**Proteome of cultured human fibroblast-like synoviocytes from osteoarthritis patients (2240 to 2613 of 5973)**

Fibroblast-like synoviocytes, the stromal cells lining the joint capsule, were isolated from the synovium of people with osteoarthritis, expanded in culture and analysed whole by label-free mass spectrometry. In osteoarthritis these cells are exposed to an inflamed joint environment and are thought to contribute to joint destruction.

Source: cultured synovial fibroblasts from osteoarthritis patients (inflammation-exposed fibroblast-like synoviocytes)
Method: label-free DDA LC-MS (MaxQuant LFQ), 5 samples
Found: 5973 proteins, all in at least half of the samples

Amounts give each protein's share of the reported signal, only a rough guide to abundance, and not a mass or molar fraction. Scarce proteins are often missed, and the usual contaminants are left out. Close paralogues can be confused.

WASL, Actin nucleation-promoting factor WASL [40 ppm]
TBC1D15, TBC1 domain family member 15 [40 ppm]
LRRFIP2, Leucine-rich repeat flightless-interacting protein 2 [40 ppm]
NCEH1, Neutral cholesterol ester hydrolase 1 [40 ppm]
VTI1B, Vesicle transport through interaction with t-SNAREs homolog 1B [40 ppm]
RABGAP1, Rab GTPase-activating protein 1 [40 ppm]
NDUFAF2, NADH dehydrogenase [ubiquinone] 1 alpha subcomplex assembly factor 2 [40 ppm]
PYCR2, Pyrroline-5-carboxylate reductase 2 [40 ppm]
CHD1, Chromodomain-helicase-DNA-binding protein 1 [40 ppm]
RABL6, Rab-like protein 6 [40 ppm]
BICC1, Protein bicaudal C homolog 1 [39 ppm]
HDDC2, 5'-deoxynucleotidase HDDC2 [39 ppm]
SVEP1, Sushi, von Willebrand factor type A, EGF and pentraxin domain-containing protein 1 [39 ppm]
STX4, Syntaxin-4 [39 ppm]
PCCB, Propionyl-CoA carboxylase beta chain, mitochondrial [39 ppm]
CCDC90B, Coiled-coil domain-containing protein 90B, mitochondrial [39 ppm]
IFIT5, Interferon-induced protein with tetratricopeptide repeats 5 [39 ppm]
SNAPIN, SNARE-associated protein Snapin [39 ppm]
SF3B4, Splicing factor 3B subunit 4 [39 ppm]
RAP2C, Ras-related protein Rap-2c [39 ppm]
RMDN3, Regulator of microtubule dynamics protein 3 [39 ppm]
DNAJC8, DnaJ homolog subfamily C member 8 [39 ppm]
MCCC2, Methylcrotonoyl-CoA carboxylase beta chain, mitochondrial [39 ppm]
ACOT7, Cytosolic acyl coenzyme A thioester hydrolase [39 ppm]
VPS18, Vacuolar protein sorting-associated protein 18 homolog [39 ppm]
STRN, Striatin [39 ppm]
MRPS27, Small ribosomal subunit protein mS27 [39 ppm]
ABR, Active breakpoint cluster region-related protein [39 ppm]
SNRPD1, Small nuclear ribonucleoprotein Sm D1 [39 ppm]
UQCRH, Cytochrome b-c1 complex subunit 6, mitochondrial [39 ppm]
FHL3, Four and a half LIM domains protein 3 [39 ppm]
PLXND1, Plexin-D1 [39 ppm]
DHX29, ATP-dependent RNA helicase DHX29 [39 ppm]
PDE1C, Dual specificity calcium/calmodulin-dependent 3',5'-cyclic nucleotide phosphodiesterase 1C [39 ppm]
ACAP2, Arf-GAP with coiled-coil, ANK repeat and PH domain-containing protein 2 [39 ppm]
NOL3, Nucleolar protein 3 [39 ppm]
HDAC7, Histone deacetylase 7 [38 ppm]
SLC25A10, Mitochondrial dicarboxylate carrier [38 ppm]
ARPC5L, Actin-related protein 2/3 complex subunit 5-like protein [38 ppm]
RABGGTA, Geranylgeranyl transferase type-2 subunit alpha [38 ppm]
IFITM2, Interferon-induced transmembrane protein 2 [38 ppm]
NASP, Nuclear autoantigenic sperm protein [38 ppm]
SPCS1, Signal peptidase complex subunit 1 [38 ppm]
MYADM, Myeloid-associated differentiation marker [38 ppm]
TAPBP, Tapasin [38 ppm]
TRIP11, Thyroid receptor-interacting protein 11 [38 ppm]
HSPA2, Heat shock-related 70 kDa protein 2 [38 ppm]
CHP1, Calcineurin B homologous protein 1 [38 ppm]
CAMK2G, Calcium/calmodulin-dependent protein kinase type II subunit gamma [38 ppm]
VPS16, Vacuolar protein sorting-associated protein 16 homolog [38 ppm]
MRPL44, Large ribosomal subunit protein mL44 [38 ppm]
DNAJC11, DnaJ homolog subfamily C member 11 [38 ppm]
SEC11A, Signal peptidase complex catalytic subunit SEC11A [38 ppm]
NUP160, Nuclear pore complex protein Nup160 [38 ppm]
ASAP1, Arf-GAP with SH3 domain, ANK repeat and PH domain-containing protein 1 [38 ppm]
QNG1, Queuosine 5'-phosphate N-glycosylase/hydrolase [38 ppm]
TIMP1, Metalloproteinase inhibitor 1 [38 ppm]
RAP1A, Ras-related protein Rap-1A [38 ppm]
SNRPA, U1 small nuclear ribonucleoprotein A [38 ppm]
BTF3, Transcription factor BTF3 [38 ppm]
NUP85, Nuclear pore complex protein Nup85 [38 ppm]
UBXN4, UBX domain-containing protein 4 [38 ppm]
SRSF11, Serine/arginine-rich splicing factor 11 [38 ppm]
TMEM126A, Transmembrane protein 126A [37 ppm]
TIMM50, Mitochondrial import inner membrane translocase subunit TIM50 [37 ppm]
P3H4, Endoplasmic reticulum protein SC65 [37 ppm]
VPS28, Vacuolar protein sorting-associated protein 28 homolog [37 ppm]
SNX4, Sorting nexin-4 [37 ppm]
ARIH1, E3 ubiquitin-protein ligase ARIH1 [37 ppm]
TXN2, Thioredoxin, mitochondrial [37 ppm]
MPV17, Mitochondrial inner membrane protein Mpv17 [37 ppm]
IFI35, Interferon-induced 35 kDa protein [37 ppm]
PDK3, [Pyruvate dehydrogenase (acetyl-transferring)] kinase isozyme 3, mitochondrial [37 ppm]
ATP6V0A1, V-type proton ATPase 116 kDa subunit a 1 [37 ppm]
ARFGAP3, ADP-ribosylation factor GTPase-activating protein 3 [37 ppm]
VCAM1, Vascular cell adhesion protein 1 [37 ppm]
TM9SF4, Transmembrane 9 superfamily member 4 [37 ppm]
SRSF10, Serine/arginine-rich splicing factor 10 [37 ppm]
STAM2, Signal transducing adapter molecule 2 [37 ppm]
NPEPL1, Probable aminopeptidase NPEPL1 [37 ppm]
GOLIM4, Golgi integral membrane protein 4 [37 ppm]
JAK1, Tyrosine-protein kinase JAK1 [37 ppm]
CBLB, E3 ubiquitin-protein ligase CBL-B [37 ppm]
DCN, Decorin [37 ppm]
NFS1, Cysteine desulfurase [36 ppm]
SGTA, Small glutamine-rich tetratricopeptide repeat-containing protein alpha [36 ppm]
CPS1, Carbamoyl-phosphate synthase [ammonia], mitochondrial [36 ppm]
TRIM56, E3 ubiquitin-protein ligase TRIM56 [36 ppm]
TNS2, Tensin-2 [36 ppm]
EIF2B2, Translation initiation factor eIF2B subunit beta [36 ppm]
PNPT1, Polyribonucleotide nucleotidyltransferase 1, mitochondrial [36 ppm]
VPS25, Vacuolar protein-sorting-associated protein 25 [36 ppm]
MAP2K4, Dual specificity mitogen-activated protein kinase kinase 4 [36 ppm]
DNAJB4, DnaJ homolog subfamily B member 4 [36 ppm]
AP2S1, AP-2 complex subunit sigma [36 ppm]
NT5DC1, 5'-nucleotidase domain-containing protein 1 [36 ppm]
PDP1, [Pyruvate dehydrogenase [acetyl-transferring]]-phosphatase 1, mitochondrial [36 ppm]
NUP153, Nuclear pore complex protein Nup153 [36 ppm]
VPS52, Vacuolar protein sorting-associated protein 52 homolog [36 ppm]
HDGFL2, Hepatoma-derived growth factor-related protein 2 [36 ppm]
TRAM1, Translocating chain-associated membrane protein 1 [36 ppm]
CTTNBP2NL, CTTNBP2 N-terminal-like protein [36 ppm]
THYN1, Thymocyte nuclear protein 1 [36 ppm]
POLA1, DNA polymerase alpha catalytic subunit [36 ppm]
CHMP4A, Charged multivesicular body protein 4A [36 ppm]
ERBIN, Erbin [36 ppm]
YLPM1, YLP motif-containing protein 1 [36 ppm]
SLC14A1, Urea transporter 1 [36 ppm]
GEMIN5, Gem-associated protein 5 [36 ppm]
PLCB3, 1-phosphatidylinositol 4,5-bisphosphate phosphodiesterase beta-3 [36 ppm]
MPC2, Mitochondrial pyruvate carrier 2 [36 ppm]
TUBGCP2, Gamma-tubulin complex component 2 [36 ppm]
AAK1, AP2-associated protein kinase 1 [36 ppm]
EHBP1L1, EH domain-binding protein 1-like protein 1 [36 ppm]
CUL1, Cullin-1 [36 ppm]
IRGQ, Immunity-related GTPase family Q protein [36 ppm]
NDRG3, Protein NDRG3 [36 ppm]
SRGAP1, SLIT-ROBO Rho GTPase-activating protein 1 [36 ppm]
PIR, Pirin [36 ppm]
NUMB, Protein numb homolog [36 ppm]
CDH11, Cadherin-11 [36 ppm]
ISOC2, Isochorismatase domain-containing protein 2 [36 ppm]
VPS4A, Vacuolar protein sorting-associated protein 4A [35 ppm]
STX8, Syntaxin-8 [35 ppm]
CDH13, Cadherin-13 [35 ppm]
TAF2, Transcription initiation factor TFIID subunit 2 [35 ppm]
TMOD2, Tropomodulin-2 [35 ppm]
C8orf82, UPF0598 protein C8orf82 [35 ppm]
SEPTIN10, Septin-10 [35 ppm]
GOLPH3, Golgi phosphoprotein 3 [35 ppm]
LXN, Latexin [35 ppm]
PMPCB, Mitochondrial-processing peptidase subunit beta [35 ppm]
RPA3, Replication protein A 14 kDa subunit [35 ppm]
STS, Steryl-sulfatase [35 ppm]
ATP5MK, ATP synthase F(0) complex subunit k, mitochondrial [35 ppm]
USP24, Ubiquitin carboxyl-terminal hydrolase 24 [35 ppm]
FOCAD, Focadhesin [35 ppm]
ABCA8, ABC-type organic anion transporter ABCA8 [35 ppm]
TRMT10C, tRNA methyltransferase 10 homolog C [35 ppm]
PTER, N-acetyltaurine hydrolase [35 ppm]
NUDT4, Diphosphoinositol polyphosphate phosphohydrolase 2 [35 ppm]
CHMP1A, Charged multivesicular body protein 1a [35 ppm]
PDPR, Pyruvate dehydrogenase phosphatase regulatory subunit, mitochondrial [35 ppm]
SIPA1, Signal-induced proliferation-associated protein 1 [35 ppm]
SNRPB/SNRPN, Small nuclear ribonucleoprotein-associated proteins B and B' [35 ppm]
PAAF1, Proteasomal ATPase-associated factor 1 [35 ppm]
NCK1, SH2/SH3 adapter protein NCK1 [35 ppm]
C1S, Complement C1s subcomponent [35 ppm]
SUMF1, Formylglycine-generating enzyme [35 ppm]
EFR3A, Protein EFR3 homolog A [35 ppm]
GGCX, Vitamin K-dependent gamma-carboxylase [35 ppm]
NUP205, Nuclear pore complex protein Nup205 [35 ppm]
SHC1, SHC-transforming protein 1 [35 ppm]
RPA2, Replication protein A 32 kDa subunit [35 ppm]
ATP5MJ, ATP synthase F(0) complex subunit j, mitochondrial [35 ppm]
MAPRE3, Microtubule-associated protein RP/EB family member 3 [35 ppm]
STAT5B, Signal transducer and activator of transcription 5B [35 ppm]
NDUFC2/NDUFC2-KCTD14, NADH dehydrogenase [ubiquinone] 1 subunit C2 [35 ppm]
ARFGAP1, ADP-ribosylation factor GTPase-activating protein 1 [35 ppm]
ANP32E, Acidic leucine-rich nuclear phosphoprotein 32 family member E [34 ppm]
MEX3D, RNA-binding protein MEX3D [34 ppm]
SERPING1, Plasma protease C1 inhibitor [34 ppm]
CERCAM, Inactive glycosyltransferase 25 family member 3 [34 ppm]
DCTD, Deoxycytidylate deaminase [34 ppm]
BZW2, eIF5-mimic protein 1 [34 ppm]
VPS53, Vacuolar protein sorting-associated protein 53 homolog [34 ppm]
RAB11FIP1, Rab11 family-interacting protein 1 [34 ppm]
USP39, Ubiquitin carboxyl-terminal hydrolase 39 [34 ppm]
ACSL4, Long-chain-fatty-acid--CoA ligase 4 [34 ppm]
RBM25, RNA-binding protein 25 [34 ppm]
RAB8B, Ras-related protein Rab-8B [34 ppm]
PRPF31, U4/U6 small nuclear ribonucleoprotein Prp31 [34 ppm]
WASHC3, WASH complex subunit 3 [34 ppm]
MEAK7, MTOR-associated protein MEAK7 [34 ppm]
CSNK2A2, Casein kinase II subunit alpha' [33 ppm]
RILPL1, RILP-like protein 1 [33 ppm]
ISCU, Iron-sulfur cluster assembly enzyme ISCU [33 ppm]
SNX33, Sorting nexin-33 [33 ppm]
TMBIM1, Protein lifeguard 3 [33 ppm]
DNAJA3, DnaJ homolog subfamily A member 3, mitochondrial [33 ppm]
TRIM47, E3 ubiquitin-protein ligase TRIM47 [33 ppm]
CHTOP, Chromatin target of PRMT1 protein [33 ppm]
SPPL2A, Signal peptide peptidase-like 2A [33 ppm]
NTPCR, Cancer-related nucleoside-triphosphatase [33 ppm]
UFSP2, Ufm1-specific protease 2 [33 ppm]
MRPL1, Large ribosomal subunit protein uL1m [33 ppm]
CDKN2C, Cyclin-dependent kinase 4 inhibitor C [33 ppm]
SART1, U4/U6.U5 tri-snRNP-associated protein 1 [33 ppm]
TMEM30A, Cell cycle control protein 50A [33 ppm]
UBE2H, Ubiquitin-conjugating enzyme E2 H [33 ppm]
TMEM33, Transmembrane protein 33 [33 ppm]
CD99, CD99 antigen [33 ppm]
DDX21, Nucleolar RNA helicase 2 [33 ppm]
RPRD1B, Regulation of nuclear pre-mRNA domain-containing protein 1B [33 ppm]
PTCD3, Small ribosomal subunit protein mS39 [33 ppm]
PIK3C3, Phosphatidylinositol 3-kinase catalytic subunit type 3 [33 ppm]
PDE12, 2',5'-phosphodiesterase 12 [33 ppm]
SNX17, Sorting nexin-17 [33 ppm]
SH3GLB2, Endophilin-B2 [33 ppm]
RDH14, Retinol dehydrogenase 14 [32 ppm]
USP48, Ubiquitin carboxyl-terminal hydrolase 48 [32 ppm]
PKN2, Serine/threonine-protein kinase N2 [32 ppm]
ZNF207, BUB3-interacting and GLEBS motif-containing protein ZNF207 [32 ppm]
TBCEL, Tubulin-specific chaperone cofactor E-like protein [32 ppm]
UBA5, Ubiquitin-like modifier-activating enzyme 5 [32 ppm]
SUMO1, Small ubiquitin-related modifier 1 [32 ppm]
IGF2BP3, Insulin-like growth factor 2 mRNA-binding protein 3 [32 ppm]
GAPVD1, GTPase-activating protein and VPS9 domain-containing protein 1 [32 ppm]
UBQLN2, Ubiquilin-2 [32 ppm]
RAB13, Ras-related protein Rab-13 [32 ppm]
CLCC1, Chloride channel CLIC-like protein 1 [32 ppm]
STXBP5, Syntaxin-binding protein 5 [32 ppm]
GOPC, Golgi-associated PDZ and coiled-coil motif-containing protein [32 ppm]
CPSF7, Cleavage and polyadenylation specificity factor subunit 7 [32 ppm]
SLC16A1, Monocarboxylate transporter 1 [32 ppm]
NOTCH3, Neurogenic locus notch homolog protein 3 [32 ppm]
NAA10, N-alpha-acetyltransferase 10 [32 ppm]
EHD3, EH domain-containing protein 3 [32 ppm]
DHRS7B, Dehydrogenase/reductase SDR family member 7B [32 ppm]
ANO10, Anoctamin-10 [32 ppm]
CASP3, Caspase-3 [32 ppm]
DOCK1, Dedicator of cytokinesis protein 1 [32 ppm]
NBEAL1, Neurobeachin-like protein 1 [32 ppm]
NAPG, Gamma-soluble NSF attachment protein [32 ppm]
TPST1, Protein-tyrosine sulfotransferase 1 [32 ppm]
HGH1, Protein HGH1 homolog [32 ppm]
NHP2, H/ACA ribonucleoprotein complex subunit 2 [32 ppm]
FHIP2A, FHF complex subunit HOOK interacting protein 2A [32 ppm]
MOV10, Helicase MOV-10 [32 ppm]
ARMCX1, Armadillo repeat-containing X-linked protein 1 [32 ppm]
IGFBP7, Insulin-like growth factor-binding protein 7 [32 ppm]
CLIP2, CAP-Gly domain-containing linker protein 2 [31 ppm]
FNDC3A, Fibronectin type-III domain-containing protein 3A [31 ppm]
FAS, Tumor necrosis factor receptor superfamily member 6 [31 ppm]
UBLCP1, Ubiquitin-like domain-containing CTD phosphatase 1 [31 ppm]
RBBP9, Serine hydrolase RBBP9 [31 ppm]
ABCF3, ATP-binding cassette sub-family F member 3 [31 ppm]
SNX8, Sorting nexin-8 [31 ppm]
CDC42BPA, Serine/threonine-protein kinase MRCK alpha [31 ppm]
GON7, EKC/KEOPS complex subunit GON7 [31 ppm]
HDHD2, Haloacid dehalogenase-like hydrolase domain-containing protein 2 [31 ppm]
ALG1, Chitobiosyldiphosphodolichol beta-mannosyltransferase [31 ppm]
CHORDC1, Cysteine and histidine-rich domain-containing protein 1 [31 ppm]
U2SURP, U2 snRNP-associated SURP motif-containing protein [31 ppm]
MPDU1, Mannose-P-dolichol utilization defect 1 protein [31 ppm]
CERS2, Ceramide synthase 2 [31 ppm]
NUP35, Nucleoporin NUP35 [31 ppm]
POGLUT1, Protein O-glucosyltransferase 1 [31 ppm]
BRCC3, Lys-63-specific deubiquitinase BRCC36 [31 ppm]
SLC27A3, Long-chain fatty acid transport protein 3 [31 ppm]
CORO2B, Coronin-2B [30 ppm]
TOMM40, Mitochondrial import receptor subunit TOM40 homolog [30 ppm]
PYM1, Partner of Y14 and mago [30 ppm]
PCCA, Propionyl-CoA carboxylase alpha chain, mitochondrial [30 ppm]
SLC9A1, Sodium/hydrogen exchanger 1 [30 ppm]
COX7C, Cytochrome c oxidase subunit 7C, mitochondrial [30 ppm]
STK3, Serine/threonine-protein kinase 3 [30 ppm]
COBLL1, Cordon-bleu protein-like 1 [30 ppm]
OCRL, Inositol polyphosphate 5-phosphatase OCRL [30 ppm]
PPIL1, Peptidyl-prolyl cis-trans isomerase-like 1 [30 ppm]
TBC1D10B, TBC1 domain family member 10B [30 ppm]
DNAJC7, DnaJ homolog subfamily C member 7 [30 ppm]
NDUFB9, NADH dehydrogenase [ubiquinone] 1 beta subcomplex subunit 9 [30 ppm]
IPO11, Importin-11 [30 ppm]
NME3, Nucleoside diphosphate kinase 3 [30 ppm]
ACTL6A, Actin-like protein 6A [30 ppm]
PRRC2A, Protein PRRC2A [30 ppm]
SNRPC, U1 small nuclear ribonucleoprotein C [30 ppm]
ARPP19, cAMP-regulated phosphoprotein 19 [30 ppm]
OVCA2, Esterase OVCA2 [30 ppm]
MRPS22, Small ribosomal subunit protein mS22 [30 ppm]
CMC4, Cx9C motif-containing protein 4 [30 ppm]
TRMT112, Multifunctional methyltransferase subunit TRM112-like protein [30 ppm]
OSBPL1A, Oxysterol-binding protein-related protein 1 [30 ppm]
YTHDF3, YTH domain-containing family protein 3 [30 ppm]
GABARAPL2, Gamma-aminobutyric acid receptor-associated protein-like 2 [30 ppm]
DFFA, DNA fragmentation factor subunit alpha [30 ppm]
ZC3HAV1L, Zinc finger CCCH-type antiviral protein 1-like [30 ppm]
NR3C1, Glucocorticoid receptor [30 ppm]
DPP9, Dipeptidyl peptidase 9 [30 ppm]
IGFBP3, Insulin-like growth factor-binding protein 3 [30 ppm]
TIGAR, Fructose-2,6-bisphosphatase TIGAR [30 ppm]
NDUFA2, NADH dehydrogenase [ubiquinone] 1 alpha subcomplex subunit 2 [30 ppm]
SHFL, Shiftless antiviral inhibitor of ribosomal frameshifting protein [30 ppm]
APBB1IP, Amyloid beta A4 precursor protein-binding family B member 1-interacting protein [30 ppm]
BROX, BRO1 domain-containing protein BROX [30 ppm]
PREB, Guanine nucleotide-exchange factor SEC12 [29 ppm]
POLR2H, DNA-directed RNA polymerases I, II, and III subunit RPABC3 [29 ppm]
SBF1, Myotubularin-related protein 5 [29 ppm]
NOP2, 28S rRNA (cytosine(4447)-C(5))-methyltransferase [29 ppm]
SLC39A7, Zinc transporter SLC39A7 [29 ppm]
SCAMP1, Secretory carrier-associated membrane protein 1 [29 ppm]
SRXN1, Sulfiredoxin-1 [29 ppm]
SMARCA5, SWI/SNF-related matrix-associated actin-dependent regulator of chromatin subfamily A member 5 [29 ppm]
CRELD1, Protein disulfide isomerase CRELD1 [29 ppm]
DENND10/DENND10P1, DENN domain-containing protein 10 [29 ppm]
BCL2L2, Bcl-2-like protein 2 [29 ppm]
SCO1, Protein SCO1 homolog, mitochondrial [29 ppm]
SDR39U1, Epimerase family protein SDR39U1 [29 ppm]
NEU1, Sialidase-1 [29 ppm]
PTPMT1, Phosphatidylglycerophosphatase and protein-tyrosine phosphatase 1 [29 ppm]
LUC7L3, Luc7-like protein 3 [29 ppm]
DCTN6, Dynactin subunit 6 [29 ppm]
MAPKAPK2, MAP kinase-activated protein kinase 2 [29 ppm]
ARMCX3, Armadillo repeat-containing X-linked protein 3 [29 ppm]
ARFGAP2, ADP-ribosylation factor GTPase-activating protein 2 [29 ppm]
WASF2, Actin-binding protein WASF2 [29 ppm]
ACOX3, Peroxisomal acyl-coenzyme A oxidase 3 [29 ppm]
HSPB8, Heat shock protein beta-8 [29 ppm]
POLR2C, DNA-directed RNA polymerase II subunit RPB3 [29 ppm]
MMAA, Methylmalonic aciduria type A protein, mitochondrial [29 ppm]
IPO8, Importin-8 [29 ppm]
MTA2, Metastasis-associated protein MTA2 [29 ppm]
GAMT, Guanidinoacetate N-methyltransferase [29 ppm]
CNPY3, Protein canopy homolog 3 [29 ppm]
SMARCA2, SWI/SNF-related matrix-associated actin-dependent regulator of chromatin subfamily A member 2 [29 ppm]
NSDHL, Sterol-4-alpha-carboxylate 3-dehydrogenase, decarboxylating [29 ppm]
TEX10, Testis-expressed protein 10 [29 ppm]
AGO1, Protein argonaute-1 [29 ppm]
PLCG1, 1-phosphatidylinositol 4,5-bisphosphate phosphodiesterase gamma-1 [29 ppm]
CYB5R2, NADH-cytochrome b5 reductase 2 [29 ppm]
CERT1, Ceramide transfer protein [29 ppm]
GCC2, GRIP and coiled-coil domain-containing protein 2 [29 ppm]
ECM1, Extracellular matrix protein 1 [29 ppm]
CYP51A1, Lanosterol 14-alpha demethylase [28 ppm]
NLRX1, NLR family member X1 [28 ppm]
PPP1R21, Protein phosphatase 1 regulatory subunit 21 [28 ppm]
PKD2, Polycystin-2 [28 ppm]
BCKDHB, 2-oxoisovalerate dehydrogenase subunit beta, mitochondrial [28 ppm]
CROCC, Rootletin [28 ppm]
AHCTF1, Protein ELYS [28 ppm]
COX7A1, Cytochrome c oxidase subunit 7A1, mitochondrial [28 ppm]
OS9, Protein OS-9 [28 ppm]
RBFOX2, RNA binding protein fox-1 homolog 2 [28 ppm]
SARS2, Serine--tRNA ligase, mitochondrial [28 ppm]
EML2, Echinoderm microtubule-associated protein-like 2 [28 ppm]
RRM2B, Ribonucleoside-diphosphate reductase subunit M2 B [28 ppm]
WIPF1, WAS/WASL-interacting protein family member 1 [28 ppm]
CTIF, CBP80/20-dependent translation initiation factor [28 ppm]
ASPSCR1, Tether containing UBX domain for GLUT4 [28 ppm]
CD248, Endosialin [28 ppm]
AAMDC, Mth938 domain-containing protein [28 ppm]
RPA1, Replication protein A 70 kDa DNA-binding subunit [28 ppm]
ARFGEF1, Brefeldin A-inhibited guanine nucleotide-exchange protein 1 [28 ppm]
NUP88, Nuclear pore complex protein Nup88 [28 ppm]
EBNA1BP2, Probable rRNA-processing protein EBP2 [28 ppm]
UAP1L1, UDP-N-acetylhexosamine pyrophosphorylase-like protein 1 [28 ppm]
RAB22A, Ras-related protein Rab-22A [28 ppm]
RHOC, Rho-related GTP-binding protein RhoC [28 ppm]
LSM3, U6 snRNA-associated Sm-like protein LSm3 [28 ppm]
COX20, Cytochrome c oxidase assembly protein COX20, mitochondrial [28 ppm]
PPP2R5E, Serine/threonine-protein phosphatase 2A 56 kDa regulatory subunit epsilon isoform [28 ppm]
LPCAT2, Lysophosphatidylcholine acyltransferase 2 [28 ppm]
ANO6, Anoctamin-6 [28 ppm]
RAE1, mRNA export factor RAE1 [28 ppm]
GNL3, Guanine nucleotide-binding protein-like 3 [28 ppm]
NDUFS5, NADH dehydrogenase [ubiquinone] iron-sulfur protein 5 [28 ppm]
COMMD8, COMM domain-containing protein 8 [28 ppm]
GNPDA1, Glucosamine-6-phosphate deaminase 1 [28 ppm]
ARAP1, Arf-GAP with Rho-GAP domain, ANK repeat and PH domain-containing protein 1 [28 ppm]
GSK3B, Glycogen synthase kinase-3 beta [28 ppm]
RAB4A, Ras-related protein Rab-4A [28 ppm]
PDS5A, Sister chromatid cohesion protein PDS5 homolog A [28 ppm]
EDIL3, EGF-like repeat and discoidin I-like domain-containing protein 3 [28 ppm]
FTSJ3, pre-rRNA 2'-O-ribose RNA methyltransferase FTSJ3 [28 ppm]
CARD19, Caspase recruitment domain-containing protein 19 [28 ppm]
CSTF2, Cleavage stimulation factor subunit 2 [28 ppm]
UCHL5, Ubiquitin carboxyl-terminal hydrolase isozyme L5 [28 ppm]
AVEN, Cell death regulator Aven [28 ppm]
DAG1, Dystroglycan 1 [28 ppm]
PDCD10, Programmed cell death protein 10 [28 ppm]
PIP4K2A, Phosphatidylinositol 5-phosphate 4-kinase type-2 alpha [28 ppm]
LGMN, Legumain [28 ppm]
ERI3, ERI1 exoribonuclease 3 [27 ppm]